## Mus musculus Socs2 (Suppressor of cytokine signaling 2)

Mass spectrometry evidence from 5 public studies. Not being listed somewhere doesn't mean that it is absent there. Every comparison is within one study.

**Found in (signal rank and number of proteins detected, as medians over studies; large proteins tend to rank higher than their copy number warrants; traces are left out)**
  ovary — rank 4100 of 7900 (1 study)

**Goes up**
  B cells purified from lymph nodes of adult C57BL/6 mice | anti-CD40 + IL-4 (40 h) vs naive | quantified only in CD40 + IL-4 (n=3)
  cultured primary mouse mast cells | IgE and IL-4 vs untreated | quantified only in IgE + IL-4 (n=4)
  cultured primary mouse mast cells | IL-4 and IL-33 vs untreated | quantified only in IL-4 + IL-33 (n=4)
  cultured primary mouse mast cells | IgE, IL-4 and IL-33 vs untreated | quantified only in IgE + IL-4 + IL-33 (n=4)

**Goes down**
  Lin-negative leukemia stem cells sorted from spleens of leukemic mice | Slc6a6 (TauT) knockout vs wild type | 2.6× (n=5)
  in vitro-expanded IL-17-producing γδ T cells from mouse lymph nodes | IL-1β and IL-23 (psoriatic) vs IL-7 alone (homeostatic) | 1.6× (n=12)